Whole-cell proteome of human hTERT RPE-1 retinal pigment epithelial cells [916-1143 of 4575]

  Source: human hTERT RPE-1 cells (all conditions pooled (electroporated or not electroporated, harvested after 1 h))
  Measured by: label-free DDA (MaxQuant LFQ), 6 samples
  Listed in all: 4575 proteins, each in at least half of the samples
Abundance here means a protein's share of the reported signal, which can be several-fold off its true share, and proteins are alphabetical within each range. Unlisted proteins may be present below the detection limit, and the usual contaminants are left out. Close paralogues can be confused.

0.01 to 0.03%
  ABHD10 Palmitoyl-protein thioesterase ABHD10, mitochondrial [Q9NUJ1]
  ABHD11 sn-1-specific diacylglycerol lipase ABHD11 [Q8NFV4]
  ACAD9 Complex I assembly factor ACAD9, mitochondrial [Q9H845]
  ACTL6A Actin-like protein 6A [O96019]
  ADSL Adenylosuccinate lyase [P30566]
  AGPS Alkyldihydroxyacetonephosphate synthase, peroxisomal [O00116]
  ALDH9A1 4-trimethylaminobutyraldehyde dehydrogenase [P49189]
  ANXA4 Annexin A4 [P09525]
  ANXA7 Annexin A7 [P20073]
  ARL1 ADP-ribosylation factor-like protein 1 [P40616]
  ARL8B ADP-ribosylation factor-like protein 8B [Q9NVJ2]
  ASNS Asparagine synthetase [glutamine-hydrolyzing] [P08243]
  ATG3 Ubiquitin-like-conjugating enzyme ATG3 [Q9NT62]
  ATP5F1C ATP synthase F(1) complex subunit gamma, mitochondrial [P36542]
  ATP5ME ATP synthase F(0) complex subunit e, mitochondrial [P56385]
  ATP5MK ATP synthase F(0) complex subunit k, mitochondrial [Q96IX5]
  ATP5PF ATP synthase peripheral stalk subunit F6, mitochondrial [P18859]
  BLMH Bleomycin hydrolase [Q13867]
  BTF3L4 Transcription factor BTF3 homolog 4 [Q96K17]
  BUB3 Mitotic checkpoint protein BUB3 [O43684]
  BZW2 eIF5-mimic protein 1 [Q9Y6E2]
  CAB39 Calcium-binding protein 39 [Q9Y376]
  CAST Calpastatin [P20810]
  CBR3 Carbonyl reductase [NADPH] 3 [O75828]
  CBX5 Chromobox protein homolog 5 [P45973]
  CD63 CD63 antigen [P08962]
  CDC37 Hsp90 co-chaperone Cdc37 [Q16543]
  CIAPIN1 Anamorsin [Q6FI81]
  CKAP5 Cytoskeleton-associated protein 5 [Q14008]
  CNPY2 Protein canopy homolog 2 [Q9Y2B0]
  COPS4 COP9 signalosome complex subunit 4 [Q9BT78]
  COPS7A COP9 signalosome complex subunit 7a [Q9UBW8]
  CRKL Crk-like protein [P46109]
  CSDE1 Cold shock domain-containing protein E1 [O75534]
  CSNK2B Casein kinase II subunit beta [P67870]
  CTPS1 CTP synthase 1 [P17812]
  CTSA Lysosomal protective protein [P10619]
  CUL2 Cullin-2 [Q13617]
  DARS1 Aspartate--tRNA ligase, cytoplasmic [P14868]
  DAZAP1 DAZ-associated protein 1 [Q96EP5]
  DCPS m7GpppX diphosphatase [Q96C86]
  DDAH1 N(G),N(G)-dimethylarginine dimethylaminohydrolase 1 [O94760]
  DDB1 DNA damage-binding protein 1 [Q16531]
  DEK Protein DEK [P35659]
  DENR Density-regulated protein [O43583]
  DHFR Dihydrofolate reductase [P00374]
  DNAJA3 DnaJ homolog subfamily A member 3, mitochondrial [Q96EY1]
  DNAJB11 DnaJ homolog subfamily B member 11 [Q9UBS4]
  DNMT1 DNA (cytosine-5)-methyltransferase 1 [P26358]
  DYNLRB1 Dynein light chain roadblock-type 1 [Q9NP97]
  DYNLT1 Dynein light chain Tctex-type 1 [P63172]
  EEF1E1 Eukaryotic translation elongation factor 1 epsilon-1 [O43324]
  EIF3B Eukaryotic translation initiation factor 3 subunit B [P55884]
  EIF3D Eukaryotic translation initiation factor 3 subunit D [O15371]
  EIF4A2 Eukaryotic initiation factor 4A-II [Q14240]
  EIF4G2 Eukaryotic translation initiation factor 4 gamma 2 [P78344]
  ELAVL1 ELAV-like protein 1 [Q15717]
  ELOB Elongin-B [Q15370]
  ENOPH1 Enolase-phosphatase E1 [Q9UHY7]
  ERLIN1 Erlin-1 [O75477]
  ERO1A ERO1-like protein alpha [Q96HE7]
  EWSR1 RNA-binding protein EWS [Q01844]
  EXOSC8 Exosome complex component RRP43 [Q96B26]
  FADD FAS-associated death domain protein [Q13158]
  FAM120C Constitutive coactivator of PPAR-gamma-like protein 2 [Q9NX05]
  FASTKD2 FAST kinase domain-containing protein 2, mitochondrial [Q9NYY8]
  FERMT2 Fermitin family homolog 2 [Q96AC1]
  FHL2 Four and a half LIM domains protein 2 [Q14192]
  FTSJ3 pre-rRNA 2'-O-ribose RNA methyltransferase FTSJ3 [Q8IY81]
  GALE UDP-glucose 4-epimerase [Q14376]
  GBE1 1,4-alpha-glucan-branching enzyme [Q04446]
  GGCT Gamma-glutamylcyclotransferase [O75223]
  GIGYF2 GRB10-interacting GYF protein 2 [Q6Y7W6]
  GLUD1/GLUD2 Glutamate dehydrogenase 1, mitochondrial [P00367]
  GMFB Glia maturation factor beta [P60983]
  GNB2 Guanine nucleotide-binding protein G(I)/G(S)/G(T) subunit beta-2 [P62879]
  GPNMB Transmembrane glycoprotein NMB [Q14956]
  GRHPR Glyoxylate reductase/hydroxypyruvate reductase [Q9UBQ7]
  GRPEL1 GrpE protein homolog 1, mitochondrial [Q9HAV7]
  HBS1L HBS1-like protein [Q9Y450]
  HP1BP3 Heterochromatin protein 1-binding protein 3 [Q5SSJ5]
  IARS1 Isoleucine--tRNA ligase, cytoplasmic [P41252]
  IDE Insulin-degrading enzyme [P14735]
  IDH1 Isocitrate dehydrogenase [NADP] cytoplasmic [O75874]
  IFITM3 Interferon-induced transmembrane protein 3 [Q01628]
  IGFBP7 Insulin-like growth factor-binding protein 7 [Q16270]
  IKBIP Inhibitor of nuclear factor kappa-B kinase-interacting protein [Q70UQ0]
  IMMT MICOS complex subunit MIC60 [Q16891]
  INF2 Inverted formin-2 [Q27J81]
  IPO11 Importin-11 [Q9UI26]
  ITGB5 Integrin beta-5 [P18084]
  JPT1 Jupiter microtubule associated homolog 1 [Q9UK76]
  KLC1 Kinesin light chain 1 [Q07866]
  KPNA6 Importin subunit alpha-7 [O60684]
  LACTB Serine beta-lactamase-like protein LACTB, mitochondrial [P83111]
  LIMS1 LIM and senescent cell antigen-like-containing domain protein 1 [P48059]
  LRP1 Prolow-density lipoprotein receptor-related protein 1 [Q07954]
  LRRFIP1 Leucine-rich repeat flightless-interacting protein 1 [Q32MZ4]
  LXN Latexin [Q9BS40]
  MAP1S Microtubule-associated protein 1S [Q66K74]
  MAP7D1 MAP7 domain-containing protein 1 [Q3KQU3]
  MARCKSL1 MARCKS-related protein [P49006]
  MCM2 DNA replication licensing factor MCM2 [P49736]
  MCM4 DNA replication licensing factor MCM4 [P33991]
  MED8 Mediator of RNA polymerase II transcription subunit 8 [Q96G25]
  METAP1 Methionine aminopeptidase 1 [P53582]
  MFF Mitochondrial fission factor [Q9GZY8]
  MFSD10 Major facilitator superfamily domain-containing protein 10 [Q14728]
  MGST1 Microsomal glutathione S-transferase 1 [P10620]
  MMS19 MMS19 nucleotide excision repair protein homolog [Q96T76]
  MRPL10 Large ribosomal subunit protein uL10m [Q7Z7H8]
  MRPL49 Large ribosomal subunit protein mL49 [Q13405]
  MSH2 DNA mismatch repair protein Msh2 [P43246]
  NAT10 RNA cytidine acetyltransferase [Q9H0A0]
  NCAPG Condensin complex subunit 3 [Q9BPX3]
  NCAPH Condensin complex subunit 2 [Q15003]
  NDUFA8 NADH dehydrogenase [ubiquinone] 1 alpha subcomplex subunit 8 [P51970]
  NDUFAF4 NADH dehydrogenase [ubiquinone] 1 alpha subcomplex assembly factor 4 [Q9P032]
  NMT1 Glycylpeptide N-tetradecanoyltransferase 1 [P30419]
  NOP58 Nucleolar protein 58 [Q9Y2X3]
  NQO1 NAD(P)H dehydrogenase [quinone] 1 [P15559]
  NRP1 Neuropilin-1 [O14786]
  NUDCD1 NudC domain-containing protein 1 [Q96RS6]
  NUDT21 Cleavage and polyadenylation specificity factor subunit 5 [O43809]
  NUDT5 ADP-sugar pyrophosphatase [Q9UKK9]
  NUMA1 Nuclear mitotic apparatus protein 1 [Q14980]
  NUP93 Nuclear pore complex protein Nup93 [Q8N1F7]
  OCIAD2 OCIA domain-containing protein 2 [Q56VL3]
  OSTC Oligosaccharyltransferase complex subunit OSTC [Q9NRP0]
  P4HA1 Prolyl 4-hydroxylase subunit alpha-1 [P13674]
  PACS1 Phosphofurin acidic cluster sorting protein 1 [Q6VY07]
  PARN Poly(A)-specific ribonuclease PARN [O95453]
  PARP1 Poly [ADP-ribose] polymerase 1 [P09874]
  PARVA Alpha-parvin [Q9NVD7]
  PCYOX1 Prenylcysteine oxidase 1 [Q9UHG3]
  PDCD5 Programmed cell death protein 5 [O14737]
  PDS5A Sister chromatid cohesion protein PDS5 homolog A [Q29RF7]
  PDS5B Sister chromatid cohesion protein PDS5 homolog B [Q9NTI5]
  PFDN2 Prefoldin subunit 2 [Q9UHV9]
  PFDN6 Prefoldin subunit 6 [O15212]
  PGM1 Phosphoglucomutase-1 [P36871]
  PGRMC1 Membrane-associated progesterone receptor component 1 [O00264]
  PLAA Phospholipase A-2-activating protein [Q9Y263]
  PMPCA Mitochondrial-processing peptidase subunit alpha [Q10713]
  POLR2C DNA-directed RNA polymerase II subunit RPB3 [P19387]
  POLR2E DNA-directed RNA polymerases I, II, and III subunit RPABC1 [P19388]
  POLR2H DNA-directed RNA polymerases I, II, and III subunit RPABC3 [P52434]
  POTEE/POTEF/POTEI POTE ankyrin domain family member E [Q6S8J3]
  PPA2 Inorganic pyrophosphatase 2, mitochondrial [Q9H2U2]
  PPP1CA Serine/threonine-protein phosphatase PP1-alpha catalytic subunit [P62136]
  PPP1R7 Protein phosphatase 1 regulatory subunit 7 [Q15435]
  PPP2R2A Serine/threonine-protein phosphatase 2A 55 kDa regulatory subunit B alpha isoform [P63151]
  PRKAR2A cAMP-dependent protein kinase type II-alpha regulatory subunit [P13861]
  PRPF40A Pre-mRNA-processing factor 40 homolog A [O75400]
  PRPS2 Ribose-phosphate pyrophosphokinase 2 [P11908]
  PSMB5 Proteasome subunit beta type-5 [P28074]
  PSMC5 26S proteasome regulatory subunit 8 [P62195]
  PSMD14 26S proteasome non-ATPase regulatory subunit 14 [O00487]
  PSMD3 26S proteasome non-ATPase regulatory subunit 3 [O43242]
  PTMS Parathymosin [P20962]
  RAB10 Ras-related protein Rab-10 [P61026]
  RAB14 Ras-related protein Rab-14 [P61106]
  RAB2A Ras-related protein Rab-2A [P61019]
  RAB34 Ras-related protein Rab-34 [Q9BZG1]
  RAB5C Ras-related protein Rab-5C [P51148]
  RAI14 Ankycorbin [Q9P0K7]
  RECQL ATP-dependent DNA helicase Q1 [P46063]
  RETSAT All-trans-retinol 13,14-reductase [Q6NUM9]
  RHOC Rho-related GTP-binding protein RhoC [P08134]
  RMDN3 Regulator of microtubule dynamics protein 3 [Q96TC7]
  RPA2 Replication protein A 32 kDa subunit [P15927]
  RPL34 Large ribosomal subunit protein eL34 [P49207]
  RPL35A Large ribosomal subunit protein eL33 [P18077]
  RPL36AL Ribosomal protein eL42-like [Q969Q0]
  RRP12 RRP12-like protein [Q5JTH9]
  RSL1D1 Ribosomal L1 domain-containing protein 1 [O76021]
  RUVBL2 RuvB-like 2 [Q9Y230]
  SARNP SAP domain-containing ribonucleoprotein [P82979]
  SDC1 Syndecan-1 [P18827]
  SEC13 Protein SEC13 homolog [P55735]
  SEC22B Vesicle-trafficking protein SEC22b [O75396]
  SERPINB2 Plasminogen activator inhibitor 2 [P05120]
  SERPINB6 Serpin B6 [P35237]
  SERPINE1 Plasminogen activator inhibitor 1 [P05121]
  SF3B2 Splicing factor 3B subunit 2 [Q13435]
  SF3B4 Splicing factor 3B subunit 4 [Q15427]
  SIPA1L3 Signal-induced proliferation-associated 1-like protein 3 [O60292]
  SKIC8 Superkiller complex protein 8 [Q9GZS3]
  SLIRP SRA stem-loop-interacting RNA-binding protein, mitochondrial [Q9GZT3]
  SMC2 Structural maintenance of chromosomes protein 2 [O95347]
  SMCHD1 Structural maintenance of chromosomes flexible hinge domain-containing protein 1 [A6NHR9]
  SNRPA U1 small nuclear ribonucleoprotein A [P09012]
  SNRPA1 U2 small nuclear ribonucleoprotein A' [P09661]
  SNRPB/SNRPN Small nuclear ribonucleoprotein-associated proteins B and B' [P14678]
  SPC24 Kinetochore protein Spc24 [Q8NBT2]
  SRI Sorcin [P30626]
  SRPK1 SRSF protein kinase 1 [Q96SB4]
  SRSF9 Serine/arginine-rich splicing factor 9 [Q13242]
  STAT2 Signal transducer and activator of transcription 2 [P52630]
  SUPT16H FACT complex subunit SPT16 [Q9Y5B9]
  TAGLN Transgelin [Q01995]
  TBCB Tubulin-folding cofactor B [Q99426]
  TECR Very-long-chain enoyl-CoA reductase [Q9NZ01]
  TFG Protein TFG [Q92734]
  THOP1 Thimet oligopeptidase [P52888]
  THRAP3 Thyroid hormone receptor-associated protein 3 [Q9Y2W1]
  TIAL1 Nucleolysin TIAR [Q01085]
  TM9SF3 Transmembrane 9 superfamily member 3 [Q9HD45]
  TMED2 Transmembrane emp24 domain-containing protein 2 [Q15363]
  TMED9 Transmembrane emp24 domain-containing protein 9 [Q9BVK6]
  TMEM109 Voltage-gated monoatomic cation channel TMEM109 [Q9BVC6]
  TMX1 Thioredoxin-related transmembrane protein 1 [Q9H3N1]
  TOMM20 Mitochondrial import receptor subunit TOM20 homolog [Q15388]
  TP53BP1 TP53-binding protein 1 [Q12888]
  TRAP1 Heat shock protein 75 kDa, mitochondrial [Q12931]
  U2AF1 Splicing factor U2AF 35 kDa subunit [Q01081]
  UBA2 SUMO-activating enzyme subunit 2 [Q9UBT2]
  UBR4 E3 ubiquitin-protein ligase UBR4 [Q5T4S7]
  UFL1 E3 UFM1-protein ligase 1 [O94874]
  UNC45A Protein unc-45 homolog A [Q9H3U1]
  UQCRC2 Cytochrome b-c1 complex subunit 2, mitochondrial [P22695]
  UQCRFS1/UQCRFS1P1 Cytochrome b-c1 complex subunit Rieske, mitochondrial [P47985]
  USO1 General vesicular transport factor p115 [O60763]
  USP10 Ubiquitin carboxyl-terminal hydrolase 10 [Q14694]
  VBP1 Prefoldin subunit 3 [P61758]
  WDR12 Ribosome biogenesis protein WDR12 [Q9GZL7]
  YLPM1 YLP motif-containing protein 1 [P49750]
  ZRANB2 Zinc finger Ran-binding domain-containing protein 2 [O95218]